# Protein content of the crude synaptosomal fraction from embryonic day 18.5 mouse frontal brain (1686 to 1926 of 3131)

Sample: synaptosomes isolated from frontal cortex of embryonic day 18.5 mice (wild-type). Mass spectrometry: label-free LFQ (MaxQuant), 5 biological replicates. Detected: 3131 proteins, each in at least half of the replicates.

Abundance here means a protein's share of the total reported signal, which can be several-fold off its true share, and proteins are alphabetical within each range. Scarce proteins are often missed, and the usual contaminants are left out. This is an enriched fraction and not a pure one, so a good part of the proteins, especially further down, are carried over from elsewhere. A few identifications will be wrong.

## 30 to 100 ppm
gene	accession	known location
Aacs	Q9D2R0	cytoplasm and cytosol
Abcf1	Q6P542	cytoplasm and nucleus
Abhd12	Q99LR1	endoplasmic reticulum and mitochondrion
Abhd17c	Q8VCV1	recycling endosome membrane and cell projection
Acad8	Q9D7B6	mitochondrion
Acot9	Q9R0X4	mitochondrion
Acsf2	Q8VCW8	mitochondrion
Acsl6	Q91WC3	mitochondrion and peroxisome
Actr10	Q9QZB7	cytoplasm and cytoskeleton
Add3	Q9QYB5	cytoplasm and cytoskeleton
Adpgk	Q8VDL4	secreted
Agpat4	Q8K4X7	endoplasmic reticulum
Agps	Q8C0I1	peroxisome
Agrn	A2ASQ1	synapse and cell membrane
Akr1e2	Q9DCT1	cytoplasm
Akt1	P31750	cytoplasm and nucleus
Aldh3a2	P47740	membrane and microsome membrane
Ankfy1	Q810B6	cytoplasm and endosome membrane
Ankrd17	Q99NH0	cytoplasm and nucleus
Arhgap32	Q811P8	postsynaptic density and cell projection
Arl15	Q8BGR6	
Arxes2/Arxes1	C0HK80	endoplasmic reticulum
Atcay	Q8BHE3	cell projection and axon
Atl1	Q8BH66	endoplasmic reticulum and Golgi
Atox1	O08997	
Atp6v1c1	Q9Z1G3	cytoplasmic vesicle and secretory vesicle
Atp6v1g2	Q9WTT4	melanosome and cytoplasmic vesicle
Cab39	Q06138	cytoplasm
Cars1	Q9ER72	cytoplasm
Ccdc22	Q9JIG7	endosome and cytoplasm
Ccny	Q8BGU5	cell membrane
Clcn3	P51791	cytoplasmic vesicle and secretory vesicle membrane
Clic4	Q9QYB1	cytoplasm and cytoskeleton
Clip1	Q922J3	cytoplasm and cytoskeleton
Clpx	Q9JHS4	mitochondrion
Cnot3	Q8K0V4	nucleus and cytoplasm
Cnpy3	Q9DAU1	endoplasmic reticulum
Coa7	Q921H9	mitochondrion
Comtd1	Q8BIG7	membrane
Copg2	Q9QXK3	cytoplasm and cytosol
Cops2	P61202	cytoplasm and nucleus
Cpd	O89001	cell membrane
Cryzl1	Q921W4	early endosome
Cst3	P21460	secreted
Ctbp2	P56546	nucleus and synapse
Dab2ip	Q3UHC7	cytoplasm and cell membrane
Dbt	P53395	mitochondrion
Ddx21	Q9JIK5	nucleus and nucleolus
Dhfr	P00375	mitochondrion and cytoplasm
Dhrs13	Q5SS80	secreted
Dhx36	Q8VHK9	nucleus and cytoplasm
Dlg3	P70175	
Dnajc6	Q80TZ3	cytoplasmic vesicle and clathrin-coated vesicle
Dnajc7	Q9QYI3	cytoplasm and nucleus
Dner	Q8JZM4	cell membrane
Dock1	Q8BUR4	cytoplasm and membrane
Dst	Q91ZU6	cytoplasm and cytoskeleton
Dtd1	Q9DD18	nucleus and cytoplasm
Ech1	O35459	mitochondrion and peroxisome
Eftud2	O08810	nucleus
Eif3m	Q99JX4	cytoplasm
Elmod1	Q3V1U8	
Emc3	Q99KI3	endoplasmic reticulum
Emc4	Q9CZX9	endoplasmic reticulum
Epha5	Q60629	cell membrane and cell projection
Evi5l	H3BJ67	
Fahd2a	Q3TC72	mitochondrion
Fam120c	Q8C3F2	
Fam162a	Q9D6U8	mitochondrion
Far1	Q922J9	peroxisome
Fat3	Q8BNA6	membrane
Fdxr	Q61578	mitochondrion
Fech	P22315	mitochondrion
Fen1	P39749	nucleus and nucleolus
Frmd4a	Q8BIE6	cytoplasm and cytoskeleton
Fsd1	Q7TPM6	cytoplasm and cytoskeleton
Fth1	P09528	cytoplasm and cytoplasmic vesicle
Gabrb3	P63080	postsynaptic cell membrane and cell membrane
Galk1	Q9R0N0	
GOLGA7B	Q9D428	cell membrane and Golgi
Golgb1	E9QAH1	
Golph3	Q9CRA5	Golgi and mitochondrion
Grm5	Q3UVX5	cell membrane
Gstm1	P10649	cytoplasm
H2bu2/H2bc26/H2bc21	Q9D2U9	nucleus and chromosome
Hccs	P53702	mitochondrion and membrane
Hectd4	E9Q2E4	
Hip1	Q8VD75	cytoplasm and nucleus
Hip1r	Q9JKY5	cytoplasm and perinuclear region
Homer1	Q9Z2Y3	cytoplasm and postsynaptic density
Hprt1	P00493	cytoplasm
Idi1	P58044	peroxisome
Igf1r	Q60751	cell membrane
Igf2r	Q07113	Golgi and endosome membrane
Igfbpl1	Q80W15	secreted
Impdh2	P24547	cytoplasm and nucleus
Insr	P15208	cell membrane and recycling endosome membrane
Iqgap1	Q9JKF1	cell membrane and nucleus
Irgq	Q8VIM9	lysosome and cytoplasmic vesicle
Itga6	Q61739	cell membrane
Itgav	P43406	cell membrane and cell junction
Kif1a	P33173	cytoplasm and cytoskeleton
Klc2	O88448	cytoplasm and cytoskeleton
Ldah	Q8BVA5	lipid droplet and endoplasmic reticulum
Limd2	Q8BGB5	cytoplasm and nucleus
Lingo1	Q9D1T0	cell membrane
Lsm12	Q9D0R8	cytoplasm
Lsm8	Q6ZWM4	nucleus
Lta4h	P24527	cytoplasm
Lzic	Q8K3C3	
Map2k6	P70236	nucleus and cytoplasm
Mapk8ip3	Q9ESN9	cytoplasm and Golgi
Mark2	Q05512	cell membrane and lateral cell membrane
Mblac2	Q8BL86	endoplasmic reticulum and cell membrane
Mcat	Q8R3F5	mitochondrion
Mecr	Q9DCS3	mitochondrion
Mfn2	Q80U63	mitochondrion
Micos13	Q8R404	mitochondrion
Mrc1	Q61830	endosome membrane and cell membrane
Mrpl11	Q9CQF0	mitochondrion
Mrpl28	Q9D1B9	mitochondrion
Mrpl3	Q99N95	mitochondrion
Mrps22	Q9CXW2	mitochondrion
Mrps28	Q9CY16	mitochondrion
Mrps7	Q80X85	mitochondrion
Mtdh	Q80WJ7	endoplasmic reticulum and nucleus
Mtnd4	P03911	mitochondrion
Mtrex	Q9CZU3	nucleus and nucleoplasm
Mydgf	Q9CPT4	secreted and endoplasmic reticulum
Naa50	Q6PGB6	cytoplasm and nucleus
Nacad	Q5SWP3	cytoplasm and nucleus
Nampt	Q99KQ4	nucleus and cytoplasm
Nav1	Q8CH77	cytoplasm and cytoskeleton
Ncln	Q8VCM8	endoplasmic reticulum
Ndrg4	Q8BTG7	cytoplasm and cytosol
Ndufb11	O09111	mitochondrion
Nme3	Q9WV85	mitochondrion and cytoplasm
Nudt2	P56380	
Nufip2	Q5F2E7	nucleus and cytoplasm
Pabpn1	Q8CCS6	cytoplasm and nucleus
Pcdh10	Q925I8	
Pcdh19	Q80TF3	cell membrane
Pdcd6ip	Q9WU78	cytoplasm and cytosol
Pelp1	Q9DBD5	nucleus and nucleolus
Pgm1	Q9D0F9	cytoplasm
Pih1d1	Q9CQJ2	nucleus
Plaa	P27612	nucleus and cytoplasm
Plpbp	Q9Z2Y8	
Plxnb1	Q8CJH3	cell membrane
Pmm1	O35621	cytoplasm
Pmpcb	Q9CXT8	mitochondrion
Podxl2	Q8CAE9	membrane
Ppa2	Q91VM9	mitochondrion
Ppil1	Q9D0W5	nucleus
Ppm1b	P36993	cytoplasm and cytosol
Ppp1r21	Q3TDD9	early endosome
Ppp2r5b	Q6PD28	cytoplasm
Ppp6c	Q9CQR6	mitochondrion and cytoplasm
Ppp6r3	Q922D4	cytoplasm and nucleus
Prps1	Q9D7G0	
Psap	Q61207	secreted and lysosome
Ptpro	E9Q612	membrane
Pum2	Q80U58	cytoplasm and cytoplasmic granule
Purb	O35295	nucleus
Rab2b	P59279	cell membrane and endoplasmic reticulum
Rab33b	O35963	Golgi and preautophagosomal structure membrane
Rab39b	Q8BHC1	cell membrane and cytoplasmic vesicle membrane
Rabgap1	A2AWA9	cytoplasm and cytosol
Rap1a	P62835	cell membrane and cell junction
Rap2a	Q80ZJ1	midbody and cell projection
Rasa1	E9PYG6	
Raver1	Q9CW46	nucleus and cytoplasm
Rbx1	P62878	cytoplasm and nucleus
Rc3h2	P0C090	cytoplasm and p-body
Reln	Q60841	secreted and extracellular space
Retreg3	Q9CQV4	endoplasmic reticulum
Rftn1	Q6A0D4	cell membrane and cytoplasm
Rhog	P84096	cell membrane
Rlbp1	Q9Z275	cytoplasm
Robo1	O89026	cell membrane and cell projection
Rras2	P62071	cell membrane and Golgi
RtcA	Q9D7H3	nucleus and nucleoplasm
Rufy3	A0A0G2JFT8	
Sarnp	Q9D1J3	nucleus
Scaper	F8VQ70	
Sema7a	Q9QUR8	cell membrane
Serpina1e	Q00898	secreted
Sestd1	Q80UK0	
Sfxn5	Q925N0	mitochondrion
Slc12a2	P55012	basolateral cell membrane
Slc32a1	O35633	cytoplasmic vesicle membrane and presynapse
Smap2	Q7TN29	cytoplasm
Smarcd1	Q61466	nucleus
Snrpa	Q62189	nucleus
Snrpb/Snrpn	P27048	cytoplasm and cytosol
Sparc	P07214	secreted and extracellular space
Spast	Q9QYY8	membrane and endoplasmic reticulum
Spr	Q64105	cytoplasm
Sqstm1	Q64337	cytoplasmic vesicle and autophagosome
Srp19	Q9D7A6	cytoplasm and nucleus
Srp72	F8VQC1	
Srrm2	Q8BTI8	nucleus
Srsf6	Q3TWW8	nucleus
Stam2	O88811	cytoplasm and early endosome membrane
Stk24/Stk25	Q99KH8	cytoplasm and nucleus
Strbp	Q91WM1	cytoplasm and cytoskeleton
Stt3a	P46978	endoplasmic reticulum
Stt3b	Q3TDQ1	endoplasmic reticulum
Stx16	Q8BVI5	Golgi
Suclg2	Q9Z2I8	mitochondrion
Svop	Q8BFT9	cytoplasmic vesicle and secretory vesicle
Tbcd	Q8BYA0	cell junction and tight junction
Timm13	P62075	mitochondrion
Timm29	Q8BGX2	mitochondrion
Tmem132a	Q922P8	Golgi and endoplasmic reticulum
Tmem14c	Q9CQN6	mitochondrion
Tmem163	Q8C996	cytoplasmic vesicle and secretory vesicle
Tnpo1	Q8BFY9	cytoplasm and nucleus
Top3b	Q9Z321	
Tpd52l2	Q9CYZ2	
Trappc3	O55013	Golgi and endoplasmic reticulum
Trim3	Q9R1R2	cytoplasm and early endosome
Trim46	Q7TNM2	cell projection and axon
Trio	Q0KL02	cytoplasm and cell projection
Trnt1	Q8K1J6	mitochondrion and cytoplasm
Tubg1/Tubg2	P83887	cytoplasm and cytoskeleton
Tusc3	Q8BTV1	endoplasmic reticulum
Txlna	Q6PAM1	
Ube4b	Q9ES00	cytoplasm and nucleus
Ufd1	P70362	nucleus and cytoplasm
Ugp2	Q91ZJ5	cytoplasm
Vcl	Q64727	cell membrane and cell junction
Vps11	Q91W86	late endosome membrane and lysosome
Vsnl1	P62761	
Washc2	Q6PGL7	early endosome membrane and cell membrane
Washc4	Q3UMB9	early endosome
Wdr7	Q920I9	
Wdr82	Q8BFQ4	nucleus and chromosome
Xkr4	Q5GH67	cell membrane
Yif1b	Q9CX30	endoplasmic reticulum and Golgi
Yme1l1	O88967	mitochondrion